# Park7, Parkinson disease protein 7 homolog, Rattus norvegicus

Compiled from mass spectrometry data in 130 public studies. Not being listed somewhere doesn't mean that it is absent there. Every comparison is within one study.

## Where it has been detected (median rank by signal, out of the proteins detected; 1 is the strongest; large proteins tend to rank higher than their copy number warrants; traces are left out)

spermatids | #51 of 4200 (1 study)
testis | #44 of 3000 (4 studies, 37 to 48)
cerebellar white matter | #61 of 4900 (1 study)
spermatocytes | #62 of 4300 (1 study)
cerebellum molecular layer | #74 of 5100 (1 study)
trigeminal ganglion | #73 of 4800 (1 study)
skeletal muscle | #64 of 2600 (2 studies, 58 to 71)
ovary | #70 of 2400 (1 study)
kidney | #90 of 4000 (6 studies, 60 to 320)
right atrium | #120 of 5700 (1 study)
muscle | #59 of 1400 (1 study)
oligodendrocyte precursor cells | #93 of 3400 (1 study)
left atrium | #120 of 5600 (1 study)
spleen | #87 of 2600 (1 study)
Sertoli cells | #120 of 4400 (1 study)
ependymal cells | #60 of 1100 (1 study)
spinal cord | #140 of 5500 (4 studies, 120 to 1000)
medial prefrontal cortex | #120 of 4500 (1 study)
tibialis anterior muscle | #51 of 640 (1 study)
left ventricle | #150 of 5400 (1 study)
lung | #150 of 5100 (3 studies, 100 to 470)
nucleus accumbens | #180 of 5900 (2 studies, 110 to 260)
brain | #140 of 3200 (9 studies, middle half 110 to 180)
urine | #100 of 1900 (1 study)
hippocampus | #160 of 3800 (10 studies, middle half 140 to 170)
plantaris muscle | #85 of 1100 (1 study)
prostate | #160 of 3900 (1 study)
kidney tubules | #200 of 5900 (1 study)
cochlea | #120 of 2000 (1 study)
gastrocnemius muscle | #55 of 400 (1 study)
medial amygdala | #200 of 4500 (1 study)
INS-1 cells | #210 of 5000 (1 study)
glomerulus | #230 of 6200 (1 study)
lateral septum | #190 of 3800 (1 study)
PC12 cells | #180 of 3600 (3 studies, 75 to 420)
visual cortex | #130 of 1900 (1 study)
cerebral cortex | #200 of 3900 (1 study)
right ventricle | #180 of 3200 (2 studies, 150 to 210)
submandibular gland | #230 of 4700 (1 study)
neurointermediate lobe of pituitary | #300 of 7400 (2 studies, 230 to 370)
spinal dorsal horn | #150 of 1700 (1 study)
heart left ventricle | #200 of 3000 (6 studies, 140 to 430)
retina | #84 of 520 (2 studies, 82 to 86)
neocortex | #220 of 3300 (1 study)
frontal cortex | #320 of 5800 (2 studies, 130 to 500)
INS-1E cells | #340 of 6300 (2 studies, 230 to 460)
heart | #200 of 2100 (14 studies, middle half 170 to 330)
heart ventricle | #220 of 2100 (1 study)
thymus | #290 of 3800 (1 study)
liver | #260 of 3000 (14 studies, middle half 200 to 330)
cardiomyocytes | #300 of 3500 (4 studies, 160 to 700)
colon | #220 of 1800 (1 study)
cortical neurons | #310 of 3300 (2 studies, 200 to 430)
cultured neuronal cells | #440 of 6300 (1 study)
RCS cells | #350 of 3400 (1 study)
INS-1 832/13 cells | #370 of 3200 (1 study)
cerebrospinal fluid | #210 of 990 (1 study)
primary hepatocytes | #340 of 2200 (1 study)
bone marrow mesenchymal stromal cells | #670 of 7300 (1 study)
atrial cardiomyocytes | #550 of 4400 (1 study)
cardiac fibroblasts | #470 of 2800 (1 study)
NR8383 cells | #570 of 3700 (2 studies, 320 to 810)
bronchoalveolar lavage fluid | #200 of 470 (1 study)
astrocytes | #450 of 2200 (2 studies, 220 to 680)
skin | #300 of 780 (1 study)
C6 cells | #390 of 1100 (2 studies, 200 to 590)
cardiomyocyte-neuron co-culture | #600 of 2500 (1 study)
liver microtissues | #430 of 880 (1 study)
R28 cells | #1200 of 4200 (1 study)
NR8383 macrophages | #720 of 1300 (1 study)
primitive heart tube | #1800 of 7100 (1 study)
blood | #850 of 1400 (1 study)
heart primordium | #2300 of 7200 (1 study)

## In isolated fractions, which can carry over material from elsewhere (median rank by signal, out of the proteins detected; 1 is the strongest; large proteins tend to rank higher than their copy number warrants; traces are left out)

INS-1E cells, cytoplasm | #140 of 6800 (1 study)
outer renal cortex, depleted of abundant proteins | #99 of 1500 (1 study)
juxtamedullary renal cortex, depleted of abundant proteins | #150 of 1500 (1 study)
prefrontal cortex, cytosol | #150 of 1200 (2 studies, 150 to 160)
striatum, membranes | #230 of 2400 (1 study)
primary hepatocytes, culture medium | #140 of 720 (1 study)
prefrontal cortex, synaptosol | #150 of 850 (1 study)
cultured neuronal cells, culture medium | #280 of 2900 (1 study)
NR8383 macrophages, culture medium | #130 of 540 (1 study)
C6 cells, culture medium | #150 of 630 (1 study)
NR8383 cells, culture medium | #170 of 780 (1 study)
prefrontal cortex, non-synaptic mitochondria | #200 of 960 (1 study)
PC12 cells, culture medium | #310 of 1600 (2 studies, 240 to 380)
prefrontal cortex, synaptosomes | #350 of 1800 (1 study)
hippocampus, synaptoneurosomes | #550 of 3800 (1 study)
cultured neurons, membranes | #450 of 2300 (1 study)
right ventricle, mitochondria | #480 of 2500 (1 study)
hippocampus, synaptosomes | #470 of 2100 (1 study)
frontal cortex, synaptosomes | #860 of 6700 (1 study)
liver, microsomes | #1100 of 5400 (1 study)

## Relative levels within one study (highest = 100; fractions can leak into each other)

skeletal muscle 100, heart 50, testis 43, kidney 38, down to lung 22
skeletal muscle 100, testis 83, kidney 57, lung 33
fractions of INS-1E cells: cytoplasm 100, whole 26, membranes 2, nucleus 1

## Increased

supravalvar aortic stenosis vs sham control, both sedentary [left ventricle myocardium of adult Wistar rats]: 1.7x (n=10)
3 days of differentiation vs undifferentiated myoblasts [membrane-enriched fraction of rat L6 myoblast cell line differentiated into myotubes]: 1.6x (n=3)
7-day myotubes vs undifferentiated myoblasts [membrane-enriched fraction of rat L6 myoblast cell line differentiated into myotubes]: 2.7x (n=3)
pork protein diet vs casein diet [liver of male Sprague-Dawley rats]: 1.5x (n=10)

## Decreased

bile acid diet (1% w/w, 10 days) vs control diet [colonic epithelial cells isolated from male Wistar Munich rats]: 1.5x (n=5)

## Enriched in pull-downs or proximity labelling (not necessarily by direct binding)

Flag-TSC22D1 pull-down vs Flag vector control, both at 2 mM glucose [anti-FLAG pull-downs from rat INS-1E cells transfected with Flag-TSC22D1 or empty Flag vector vs anti-FLAG pull-downs from rat INS-1E cells transfected with empty Flag vector]: 2.8x (n=3)
Tent5a wild-type pull-down vs uninduced control pull-down [anti-HA pull-downs from rat INS-1E cells]: quantified only in Tent5a WT (n=4)
catalytically inactive Tent5a M1 pull-down vs uninduced control pull-down [anti-HA pull-downs from rat INS-1E cells]: quantified only in Tent5a M1 (n=4)

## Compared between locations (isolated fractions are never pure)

synaptic vesicle fraction vs synaptosome fraction [Rattus norvegicus brain]: 20x lower (n=3)
cytoplasm vs total lysate [Rattus norvegicus INS-1E cells]: 3x higher (n=3)
membrane fraction vs total lysate [Rattus norvegicus INS-1E cells]: 16x lower (n=3)
nucleus vs total lysate [Rattus norvegicus INS-1E cells]: 32x lower (n=3)
lung vs kidney [Rattus norvegicus]: 1.8x lower (n=4)
skeletal muscle vs liver, both fresh frozen [Rattus norvegicus]: 5.4x higher (n=4)
skeletal muscle vs heart [Rattus norvegicus]: 2.4x higher (n=8, technical repeats)
leg muscle vs kidney [Rattus norvegicus]: 1.9x higher (n=4)
testis vs liver, both fresh frozen [Rattus norvegicus]: 2.4x higher (n=4)
testis vs kidney [Rattus norvegicus]: 1.5x higher (n=4)